**Neurospora crassa NCU01233 (Aldose reductase) [Q1K822]**

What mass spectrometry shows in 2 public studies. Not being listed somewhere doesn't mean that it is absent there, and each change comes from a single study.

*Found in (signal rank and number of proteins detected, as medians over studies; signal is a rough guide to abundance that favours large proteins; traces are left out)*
conidia — no. 220 of 3600 (1 study)
cultured cells — no. 610 of 3600 (1 study)
mycelium — no. 690 of 3600 (1 study)